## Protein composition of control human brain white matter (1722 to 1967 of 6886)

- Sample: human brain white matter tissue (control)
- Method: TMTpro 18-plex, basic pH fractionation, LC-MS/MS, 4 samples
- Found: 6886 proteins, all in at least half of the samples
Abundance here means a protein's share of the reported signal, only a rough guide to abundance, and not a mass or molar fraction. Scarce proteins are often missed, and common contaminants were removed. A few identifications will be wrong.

rank	gene_name	share (ppm)
1722	DARS2	130
1723	EGFR	130
1724	PPID	130
1725	ATG2B	130
1726	BCS1L	130
1727	NUDT5	130
1728	PPFIA2	130
1729	PPA2	130
1730	SCFD1	130
1731	SLC25A13	130
1732	GALC	130
1733	ABCD3	130
1734	RUSF1	130
1735	SMAP1	130
1736	TOLLIP	130
1737	TPD52L2	130
1738	PPP3CB	130
1739	ARFGAP1	130
1740	ACAA1	130
1741	PFDN6	130
1742	GNG12	130
1743	CCAR2	130
1744	EIF4B	130
1745	WASL	130
1746	UFD1	130
1747	RALGAPA1	130
1748	CDC42BPA	130
1749	WDR48	130
1750	UBAP2L	130
1751	UBE3A	130
1752	ABHD17B	130
1753	MTCH2	130
1754	SSRP1	130
1755	NUCB1	130
1756	OPLAH	120
1757	G3BP1	120
1758	SNX27	120
1759	ATP1B3	120
1760	CELF2	120
1761	SULT4A1	120
1762	GMPR2	120
1763	ITIH4	120
1764	SEPTIN10	120
1765	MAP3K5	120
1766	TBC1D5	120
1767	DDAH2	120
1768	RPL31	120
1769	OSBPL8	120
1770	FN3KRP	120
1771	DEFA3	120
1772	PCSK1N	120
1773	UBA5	120
1774	AIP	120
1775	AGPAT3	120
1776	SHC3	120
1777	NES	120
1778	MLF2	120
1779	PRKRA	120
1780	PRKAA1	120
1781	DAZAP1	120
1782	NUDT2	120
1783	RPL32	120
1784	ANXA4	120
1785	GFM1	120
1786	CAPG	120
1787	ECI1	120
1788	PIK3CA	120
1789	F13A1	120
1790	EIF2AK2	120
1791	FKBP3	120
1792	MECP2	120
1793	CTSB	120
1794	DENR	120
1795	FBXL16	120
1796	DTD1	120
1797	RTCA	120
1798	SPR	120
1799	FAF1	120
1800	VPS33B	120
1801	RPLP2	120
1802	DDOST	120
1803	SEC24B	120
1804	NIPSNAP3A	120
1805	ISYNA1	120
1806	GGCT	120
1807	IVD	120
1808	TOMM40	120
1809	LAMP2	120
1810	SEC13	120
1811	AGPS	120
1812	PGRMC1	120
1813	HNRNPF	120
1814	UBE4A	120
1815	OSBPL6	120
1816	ANP32A	120
1817	GPSM1	120
1818	ERO1A	120
1819	MCF2L	120
1820	PFDN5	120
1821	PICALM	120
1822	CLEC2L	120
1823	AFDN	120
1824	C2CD2L	120
1825	PRUNE2	120
1826	FECH	120
1827	ACADS	120
1828	MBLAC2	120
1829	CALB1	120
1830	PRKAG1	120
1831	ENAH	120
1832	LRRC7	120
1833	PTGES3	120
1834	TBC1D17	120
1835	STAMBP	120
1836	HLA-A	120
1837	AGAP2	120
1838	CTNNA1	120
1839	RPL35A	120
1840	PMM1	120
1841	CNNM1	120
1842	SKIC8	120
1843	GSK3B	120
1844	NTRK3	120
1845	PNP	120
1846	LARS2	120
1847	TRIM36	120
1848	FIS1	120
1849	RPL13A	120
1850	PPM1F	120
1851	PITHD1	120
1852	GNPDA2	120
1853	QNG1	120
1854	HDHD3	120
1855	APEX1	120
1856	PTBP2	120
1857	DDX46	120
1858	EIF4H	120
1859	UCHL5	120
1860	SNX18	120
1861	MPC2	120
1862	STOM	120
1863	CCDC47	120
1864	GK	120
1865	CHORDC1	120
1866	SYT2	120
1867	DLGAP3	120
1868	RPS12	120
1869	PRPSAP2	120
1870	PSMD8	120
1871	SMARCC2	120
1872	ELMO2	120
1873	MAP2K6	120
1874	UQCRH	120
1875	SYNM	120
1876	WDFY1	120
1877	SSBP1	120
1878	BBOX1	120
1879	TECR	120
1880	PPP1R21	120
1881	RAB6B	120
1882	ANXA3	120
1883	DMD	120
1884	PPM1A	120
1885	MAN2C1	120
1886	GNL1	120
1887	ABCE1	120
1888	SLC2A3	120
1889	TRA2B	120
1890	CNKSR2	120
1891	HERC1	120
1892	RASA2	120
1893	SLC27A1	120
1894	LCMT1	120
1895	INPP5A	120
1896	DYNC1I2	120
1897	ISCU	120
1898	ATPAF1	120
1899	SAR1A	120
1900	CD200	120
1901	PPP6R2	120
1902	SH3BGRL3	120
1903	TMOD1	110
1904	H2BC20P	110
1905	PEPD	110
1906	IGF2R	110
1907	CUTA	110
1908	SARM1	110
1909	RPTOR	110
1910	HSD17B11	110
1911	PSMD4	110
1912	EIF3M	110
1913	ORM2	110
1914	ARL2	110
1915	MAGI2	110
1916	SLC25A23	110
1917	PITPNC1	110
1918	U2AF2	110
1919	CPM	110
1920	RPL23A	110
1921	NT5C	110
1922	SERPINA3	110
1923	SPATA20	110
1924	MTMR1	110
1925	SEMA7A	110
1926	EDIL3	110
1927	NDUFS4	110
1928	EIF5B	110
1929	HCFC1	110
1930	TSC2	110
1931	ACSF3	110
1932	EIF2B1	110
1933	SSB	110
1934	CPSF6	110
1935	GMDS	110
1936	TMEM30A	110
1937	ARMC8	110
1938	DBT	110
1939	USP15	110
1940	PCDH9	110
1941	RAPGEF4	110
1942	ITGA6	110
1943	KIFAP3	110
1944	SORCS2	110
1945	KATNB1	110
1946	SCN2B	110
1947	B4E1Z4	110
1948	PSMD14	110
1949	UAP1L1	110
1950	PCDH1	110
1951	DPY19L1	110
1952	AKT3	110
1953	GNG10	110
1954	TPD52	110
1955	TRHDE	110
1956	COL4A1	110
1957	TIAM1	110
1958	MMS19	110
1959	LRRC59	110
1960	SLIRP	110
1961	WDR91	110
1962	DDX5	110
1963	SH3PXD2B	110
1964	RTRAF	110
1965	LGALS3BP	110
1966	REPS2	110
1967	DGKZ	110